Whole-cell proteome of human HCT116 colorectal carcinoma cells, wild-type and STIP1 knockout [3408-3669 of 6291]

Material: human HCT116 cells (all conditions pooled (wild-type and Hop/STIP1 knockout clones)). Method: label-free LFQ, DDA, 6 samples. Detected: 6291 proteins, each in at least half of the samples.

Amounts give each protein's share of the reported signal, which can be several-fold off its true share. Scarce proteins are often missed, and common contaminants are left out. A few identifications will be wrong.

3408. E3 ubiquitin-protein ligase RAD18 (RAD18)  18 ppm
3409. Pre-mRNA cleavage complex 2 protein Pcf11 (PCF11)  18 ppm
3410. U6 snRNA-associated Sm-like protein LSm5 (LSM5)  18 ppm
3411. Zinc finger CCCH domain-containing protein 7B (ZC3H7B)  18 ppm
3412. Spindlin-1 (SPIN1)  18 ppm
3413. WD repeat and FYVE domain-containing protein 1 (WDFY1)  18 ppm
3414. DNA topoisomerase 3-beta-1 (TOP3B)  18 ppm
3415. Retinoid-binding protein 7 (RBP7)  18 ppm
3416. Fermitin family homolog 1 (FERMT1)  18 ppm
3417. Phosphatidate cytidylyltransferase, mitochondrial (TAMM41)  18 ppm
3418. Testis-expressed protein 264 (TEX264)  18 ppm
3419. Probable helicase senataxin (SETX)  18 ppm
3420. UPF0669 protein C6orf120 (C6orf120)  18 ppm
3421. Nondiscriminating glutamyl-tRNA synthetase EARS2, mitochondrial (EARS2)  18 ppm
3422. DnaJ homolog subfamily C member 1 (DNAJC1)  18 ppm
3423. Serine/threonine-protein kinase D2 (PRKD2)  18 ppm
3424. Sorting nexin-27 (SNX27)  18 ppm
3425. Cancer-related nucleoside-triphosphatase (NTPCR)  18 ppm
3426. Acyl-CoA-binding domain-containing protein 5 (ACBD5)  18 ppm
3427. Lon protease homolog 2, peroxisomal (LONP2)  18 ppm
3428. N-acetylglucosamine-6-phosphate deacetylase (AMDHD2)  18 ppm
3429. Ras-related C3 botulinum toxin substrate 3 (RAC3)  18 ppm
3430. Tumor protein D53 (TPD52L1)  18 ppm
3431. Esterase OVCA2 (OVCA2)  18 ppm
3432. Membrane-bound acylglycerophosphatidylinositol O-acyltransferase MBOAT7 (MBOAT7)  18 ppm
3433. Caveolae-associated protein 3 (CAVIN3)  18 ppm
3434. Transmembrane protein 205 (TMEM205)  18 ppm
3435. POU domain, class 2, transcription factor 1 (POU2F1)  18 ppm
3436. Unconventional myosin-Ie (MYO1E)  18 ppm
3437. Golgi phosphoprotein 3-like (GOLPH3L)  18 ppm
3438. BRISC and BRCA1-A complex member 2 (BABAM2)  18 ppm
3439. Dedicator of cytokinesis protein 5 (DOCK5)  18 ppm
3440. Transcription factor MafK (MAFK)  18 ppm, seen in 3 of 6
3441. CDK2-associated and cullin domain-containing protein 1 (CACUL1)  18 ppm
3442. Regulatory-associated protein of mTOR (RPTOR)  18 ppm
3443. Histone-lysine N-methyltransferase SETD2 (SETD2)  18 ppm
3444. Neurogenic locus notch homolog protein 2 (NOTCH2)  18 ppm
3445. ADP-ribosylation factor-binding protein GGA3 (GGA3)  18 ppm
3446. Cystathionine gamma-lyase (CTH)  18 ppm
3447. DNA replication complex GINS protein PSF2 (GINS2)  18 ppm
3448. OTU domain-containing protein 4 (OTUD4)  18 ppm
3449. Splicing factor, arginine/serine-rich 19 (SCAF1)  18 ppm
3450. Coxsackievirus and adenovirus receptor (CXADR)  18 ppm
3451. Mediator of RNA polymerase II transcription subunit 19 (MED19)  18 ppm
3452. Sorting nexin-12 (SNX12)  18 ppm
3453. Protein strawberry notch homolog 1 (SBNO1)  18 ppm
3454. 1-phosphatidylinositol 4,5-bisphosphate phosphodiesterase delta-3 (PLCD3)  18 ppm
3455. Galactosylgalactosylxylosylprotein 3-beta-glucuronosyltransferase 3 (B3GAT3)  18 ppm
3456. N-alpha-acetyltransferase 30 (NAA30)  18 ppm
3457. Glucocorticoid modulatory element-binding protein 1 (GMEB1)  18 ppm
3458. Steroid receptor RNA activator 1 (SRA1)  18 ppm
3459. Transcriptional enhancer factor TEF-1 (TEAD1)  18 ppm
3460. Rab5 GDP/GTP exchange factor (RABGEF1)  18 ppm
3461. Phostensin (PPP1R18)  18 ppm
3462. Synaptophysin-like protein 1 (SYPL1)  17 ppm, seen in 3 of 6
3463. Chromodomain-helicase-DNA-binding protein 1-like (CHD1L)  17 ppm
3464. E3 ubiquitin-protein ligase UBR1 (UBR1)  17 ppm
3465. Chromodomain-helicase-DNA-binding protein 8 (CHD8)  17 ppm
3466. Syntenin-1 (SDCBP)  17 ppm
3467. Zinc finger protein 281 (ZNF281)  17 ppm
3468. Gem-associated protein 2 (GEMIN2)  17 ppm
3469. Mitotic checkpoint serine/threonine-protein kinase BUB1 beta (BUB1B)  17 ppm
3470. Ribosyldihydronicotinamide dehydrogenase [quinone] (NQO2)  17 ppm
3471. A-kinase anchor protein 17A (AKAP17A)  17 ppm
3472. V-type proton ATPase subunit F (ATP6V1F)  17 ppm
3473. Eukaryotic translation initiation factor 4E-binding protein 2 (EIF4EBP2)  17 ppm
3474. Unconventional myosin-IXb (MYO9B)  17 ppm
3475. Ubiquitin-associated domain-containing protein 2 (UBAC2)  17 ppm
3476. Exocyst complex component 2 (EXOC2)  17 ppm
3477. Zinc finger MYM-type protein 4 (ZMYM4)  17 ppm
3478. DCN1-like protein 1 (DCUN1D1)  17 ppm
3479. B-cell CLL/lymphoma 7 protein family member C (BCL7C)  17 ppm
3480. Flotillin-1 (FLOT1)  17 ppm
3481. Ras-related protein Rab-13 (RAB13)  17 ppm
3482. Intermembrane lipid transfer protein VPS13C (VPS13C)  17 ppm
3483. Receptor-interacting serine/threonine-protein kinase 1 (RIPK1)  17 ppm
3484. Dihydropyrimidinase-related protein 5 (DPYSL5)  17 ppm
3485. FGF1 intracellular binding protein (FIBP)  17 ppm
3486. Dual specificity tyrosine-phosphorylation-regulated kinase 1A (DYRK1A)  17 ppm
3487. 3-ketodihydrosphingosine reductase (KDSR)  17 ppm
3488. ATP-dependent DNA helicase Q4 (RECQL4)  17 ppm
3489. GPN-loop GTPase 1 (GPN1)  17 ppm
3490. Mediator of RNA polymerase II transcription subunit 25 (MED25)  17 ppm
3491. Plakophilin-4 (PKP4)  17 ppm
3492. Bifunctional epoxide hydrolase 2 (EPHX2)  17 ppm
3493. ADP-ribosylation factor-binding protein GGA1 (GGA1)  17 ppm
3494. Multivesicular body subunit 12A (MVB12A)  17 ppm
3495. Kelch domain-containing protein 4 (KLHDC4)  17 ppm
3496. DCN1-like protein 5 (DCUN1D5)  17 ppm
3497. Cohesin subunit SA-1 (STAG1)  17 ppm
3498. Syntaxin-binding protein 1 (STXBP1)  17 ppm
3499. Sulfotransferase 1A4 (SULT1A4/SULT1A3)  17 ppm
3500. Centrosomal protein of 55 kDa (CEP55)  17 ppm
3501. Integrator complex subunit 6 (INTS6)  17 ppm
3502. Mortality factor 4-like protein 2 (MORF4L2)  17 ppm
3503. Zinc finger CCHC domain-containing protein 9 (ZCCHC9)  17 ppm
3504. RING finger protein 214 (RNF214)  17 ppm
3505. Ubiquitin-conjugating enzyme E2 D1 (UBE2D1/UBE2D4)  17 ppm
3506. Exosome complex component RRP4 (EXOSC2)  17 ppm
3507. Zinc finger MYM-type protein 3 (ZMYM3)  17 ppm
3508. ERI1 exoribonuclease 3 (ERI3)  17 ppm
3509. Serine/threonine-protein kinase VRK2 (VRK2)  17 ppm
3510. Probable tRNA(His) guanylyltransferase (THG1L)  17 ppm
3511. CTP synthase 2 (CTPS2)  17 ppm
3512. BAG family molecular chaperone regulator 5 (BAG5)  17 ppm
3513. Mitochondrial Rho GTPase 1 (RHOT1)  17 ppm
3514. Syntaxin-18 (STX18)  17 ppm
3515. Ankyrin repeat and SAM domain-containing protein 1A (ANKS1A)  17 ppm
3516. Vacuolar fusion protein CCZ1 homolog (CCZ1/CCZ1B)  17 ppm
3517. 3-oxoacyl-[acyl-carrier-protein] synthase, mitochondrial (OXSM)  17 ppm
3518. Cell surface glycoprotein MUC18 (MCAM)  17 ppm
3519. Probable ATP-dependent RNA helicase DHX40 (DHX40)  17 ppm
3520. 18S rRNA (guanine-N(7))-methyltransferase (BUD23)  17 ppm
3521. WD repeat-containing protein 48 (WDR48)  17 ppm
3522. Dimethyladenosine transferase 1, mitochondrial (TFB1M)  17 ppm
3523. Breast cancer anti-estrogen resistance protein 1 (BCAR1)  17 ppm
3524. Citramalyl-CoA lyase, mitochondrial (CLYBL)  17 ppm
3525. Integrator complex subunit 12 (INTS12)  17 ppm
3526. Syndecan-4 (SDC4)  17 ppm, seen in 5 of 6
3527. Transcription termination factor 3, mitochondrial (MTERF3)  17 ppm
3528. Ubiquinol-cytochrome c reductase complex assembly factor 2 (UQCC2)  17 ppm
3529. RUS family member 1 (RUSF1)  16 ppm
3530. Nuclear receptor-binding protein (NRBP1)  16 ppm
3531. Ribosomal RNA processing protein 36 homolog (RRP36)  16 ppm
3532. Putative phospholipase B-like 2 (PLBD2)  16 ppm
3533. Queuine tRNA-ribosyltransferase accessory subunit 2 (QTRT2)  16 ppm
3534. E3 ubiquitin-protein ligase MARCHF5 (MARCHF5)  16 ppm
3535. Double-strand break repair protein MRE11 (MRE11)  16 ppm
3536. Cdc42 effector protein 4 (CDC42EP4)  16 ppm
3537. Transcription factor JunD (JUND)  16 ppm
3538. Pre-mRNA-splicing factor SLU7 (SLU7)  16 ppm
3539. Vesicle-associated membrane protein 8 (VAMP8)  16 ppm
3540. Ribosome biogenesis protein SLX9 homolog (SLX9)  16 ppm
3541. TOM1-like protein 1 (TOM1L1)  16 ppm
3542. Splicing factor YJU2 (YJU2)  16 ppm
3543. Ashwin (C2orf49)  16 ppm
3544. RNA guanine-N7 methyltransferase activating subunit (RAMAC)  16 ppm
3545. Probable helicase with zinc finger domain (HELZ)  16 ppm
3546. DNA polymerase epsilon subunit 2 (POLE2)  16 ppm
3547. Eukaryotic translation initiation factor 4E-binding protein 1 (EIF4EBP1)  16 ppm
3548. 5-formyltetrahydrofolate cyclo-ligase (MTHFS)  16 ppm
3549. Zinc finger protein 668 (ZNF668)  16 ppm
3550. Zinc finger matrin-type protein 2 (ZMAT2)  16 ppm
3551. Conserved oligomeric Golgi complex subunit 8 (COG8)  16 ppm
3552. Charged multivesicular body protein 7 (CHMP7)  16 ppm
3553. Ubiquitin-conjugating enzyme E2 R1 (CDC34)  16 ppm
3554. DnaJ homolog subfamily A member 4 (DNAJA4)  16 ppm
3555. Leucine-rich repeat-containing protein 40 (LRRC40)  16 ppm
3556. Ankyrin repeat and MYND domain-containing protein 2 (ANKMY2)  16 ppm
3557. Ribosomal RNA-processing protein 8 (RRP8)  16 ppm
3558. V-type proton ATPase subunit S1 (ATP6AP1)  16 ppm
3559. Guanylate kinase (GUK1)  16 ppm
3560. Pygopus homolog 2 (PYGO2)  16 ppm
3561. Acyl-coenzyme A thioesterase 13 (ACOT13)  16 ppm
3562. RING-type E3 ubiquitin-protein ligase PPIL2 (PPIL2)  16 ppm
3563. Zinc finger protein 592 (ZNF592)  16 ppm
3564. WASH complex subunit 2A (WASHC2A)  16 ppm
3565. Smad nuclear-interacting protein 1 (SNIP1)  16 ppm
3566. Chromodomain Y-like protein (CDYL)  16 ppm
3567. Kinetochore-associated protein DSN1 homolog (DSN1)  16 ppm
3568. ATP-binding cassette sub-family C member 4 (ABCC4)  16 ppm
3569. Inhibitor of growth protein 5 (ING5)  16 ppm
3570. Large ribosomal subunit protein mL55 (MRPL55)  16 ppm
3571. Sodium/potassium-transporting ATPase subunit alpha-3 (ATP1A3)  16 ppm
3572. Protein O-glucosyltransferase 1 (POGLUT1)  16 ppm
3573. Histone-lysine N-methyltransferase SETD1A (SETD1A)  16 ppm
3574. Exophilin-5 (EXPH5)  16 ppm
3575. DNA-directed RNA polymerase III subunit RPC2 (POLR3B)  16 ppm
3576. Phosphatidylinositol 4-kinase alpha (PI4KA)  16 ppm
3577. Baculoviral IAP repeat-containing protein 5 (BIRC5)  16 ppm
3578. Leucine-rich repeat-containing protein 41 (LRRC41)  16 ppm
3579. Ceramide transfer protein (CERT1)  16 ppm
3580. Actin-related protein 5 (ACTR5)  16 ppm
3581. SLAIN motif-containing protein 2 (SLAIN2)  16 ppm
3582. RNA N(6)-adenosine-methyltransferase METTL16 (METTL16)  16 ppm
3583. Lysosomal alpha-mannosidase (MAN2B1)  16 ppm
3584. Solute carrier family 35 member E1 (SLC35E1)  16 ppm
3585. Procathepsin L (CTSL)  16 ppm
3586. Ubiquitin carboxyl-terminal hydrolase 24 (USP24)  16 ppm
3587. Phosphatidylinositol 3-kinase regulatory subunit beta (PIK3R2)  16 ppm
3588. Thiol S-methyltransferase TMT1B (TMT1B)  16 ppm
3589. Zinc finger protein 574 (ZNF574)  16 ppm
3590. Protein numb homolog (NUMB)  16 ppm
3591. Nucleolar MIF4G domain-containing protein 1 (NOM1)  16 ppm
3592. Growth factor receptor-bound protein 7 (GRB7)  16 ppm
3593. Mitochondrial amidoxime-reducing component 1 (MTARC1)  16 ppm
3594. N-acetyl-D-glucosamine kinase (NAGK)  16 ppm
3595. Mothers against decapentaplegic homolog 1 (SMAD1)  16 ppm
3596. Exocyst complex component 8 (EXOC8)  16 ppm
3597. E3 ubiquitin-protein ligase RBX1 (RBX1)  16 ppm
3598. Kynurenine--oxoglutarate transaminase 3 (KYAT3)  16 ppm
3599. Histone-lysine N-methyltransferase NSD3 (NSD3)  16 ppm
3600. Separin (ESPL1)  16 ppm
3601. Palmitoyltransferase ZDHHC13 (ZDHHC13)  16 ppm
3602. Serine/threonine-protein phosphatase 4 regulatory subunit 1 (PPP4R1)  16 ppm
3603. Outer kinetochore KNL1 complex subunit ZWINT (ZWINT)  16 ppm
3604. Genetic suppressor element 1 (GSE1)  16 ppm
3605. Nuclear ubiquitous casein and cyclin-dependent kinase substrate 1 (NUCKS1)  16 ppm
3606. Protein PALS2 (PALS2)  16 ppm
3607. KH homology domain-containing protein 4 (KHDC4)  16 ppm
3608. Tetratricopeptide repeat protein 19, mitochondrial (TTC19)  16 ppm
3609. Fibronectin type III domain-containing protein 3B (FNDC3B)  16 ppm
3610. Gigaxonin (GAN)  16 ppm
3611. Transmembrane and ubiquitin-like domain-containing protein 1 (TMUB1)  16 ppm
3612. DNA-directed RNA polymerase III subunit RPC3 (POLR3C)  16 ppm
3613. Long-chain-fatty-acid--CoA ligase 1 (ACSL1)  16 ppm
3614. Pre-mRNA-processing factor 39 (PRPF39)  16 ppm
3615. Centromere protein C (CENPC)  15 ppm
3616. Mediator of RNA polymerase II transcription subunit 13-like (MED13L)  15 ppm
3617. Polypyrimidine tract-binding protein 3 (PTBP3)  15 ppm
3618. Microtubule-associated protein RP/EB family member 2 (MAPRE2)  15 ppm
3619. PCI domain-containing protein 2 (PCID2)  15 ppm
3620. MHC class II regulatory factor RFX1 (RFX1)  15 ppm
3621. Rotatin (RTTN)  15 ppm
3622. General transcription factor IIH subunit 2-like protein (GTF2H2C/GTF2H2)  15 ppm
3623. NADH-cytochrome b5 reductase 1 (CYB5R1)  15 ppm
3624. Protein kinase C iota type (PRKCI)  15 ppm
3625. Peroxisomal biogenesis factor 19 (PEX19/DCAF8)  15 ppm
3626. Cytoskeleton-associated protein 2 (CKAP2)  15 ppm
3627. DNA topoisomerase 3-alpha (TOP3A)  15 ppm
3628. Conserved oligomeric Golgi complex subunit 5 (COG5)  15 ppm
3629. Cytosolic 5'-nucleotidase 3A (NT5C3A)  15 ppm
3630. E3 ubiquitin-protein ligase RNF138 (RNF138)  15 ppm
3631. Zinc finger protein 428 (ZNF428)  15 ppm
3632. Guanine nucleotide-binding protein G(I)/G(S)/G(O) subunit gamma-5 (GNG5)  15 ppm
3633. Distal membrane-arm assembly complex protein 2 (DMAC2)  15 ppm
3634. Lysine-rich nucleolar protein 1 (KNOP1)  15 ppm
3635. NADH-cytochrome b5 reductase 2 (CYB5R2)  15 ppm
3636. Myelin protein zero-like protein 1 (MPZL1)  15 ppm
3637. Nonsense-mediated mRNA decay factor SMG8 (SMG8)  15 ppm
3638. Protein BRICK1 (BRK1)  15 ppm
3639. Acyl-coenzyme A thioesterase 11 (ACOT11)  15 ppm
3640. Heme A synthase COX15 (COX15)  15 ppm
3641. Clusterin (CLU)  15 ppm
3642. Neurogenic locus notch homolog protein 1 (NOTCH1)  15 ppm
3643. Actin-related protein 10 (ACTR10)  15 ppm
3644. Bridging integrator 3 (BIN3)  15 ppm
3645. Tissue factor (F3)  15 ppm
3646. Zinc finger protein RFP (TRIM27)  15 ppm
3647. 2-oxoisovalerate dehydrogenase subunit alpha, mitochondrial (BCKDHA)  15 ppm
3648. Probable U3 small nucleolar RNA-associated protein 11 (UTP11)  15 ppm
3649. PDZ and LIM domain protein 2 (PDLIM2)  15 ppm
3650. Proton-coupled zinc antiporter SLC30A1 (SLC30A1)  15 ppm
3651. Phospholipase DDHD1 (DDHD1)  15 ppm
3652. Argininosuccinate lyase (ASL)  15 ppm
3653. Protein HTATIP2 (HTATIP2)  15 ppm
3654. BTB/POZ domain-containing protein KCTD5 (KCTD5)  15 ppm
3655. DNA-directed RNA polymerase III subunit RPC5 (POLR3E)  15 ppm
3656. Evolutionarily conserved signaling intermediate in Toll pathway, mitochondrial (ECSIT)  15 ppm
3657. UPF0696 protein C11orf68 (C11orf68)  15 ppm
3658. Splicing factor, suppressor of white-apricot homolog (SFSWAP)  15 ppm
3659. A-kinase anchor protein 1, mitochondrial (AKAP1)  15 ppm
3660. Zinc finger protein 316 (ZNF316)  15 ppm
3661. NAD-dependent protein deacylase sirtuin-5, mitochondrial (SIRT5)  15 ppm
3662. BRI3-binding protein (BRI3BP)  15 ppm
3663. V-type proton ATPase 16 kDa proteolipid subunit c (ATP6V0C)  15 ppm
3664. SCY1-like protein 2 (SCYL2)  15 ppm
3665. Ran-binding protein 10 (RANBP10)  15 ppm
3666. Deoxycytidylate deaminase (DCTD)  15 ppm
3667. RecQ-like DNA helicase BLM (BLM)  15 ppm
3668. Phosphatidylinositol 4-phosphate 3-kinase C2 domain-containing subunit alpha (PIK3C2A)  15 ppm
3669. Calcium and integrin-binding protein 1 (CIB1)  15 ppm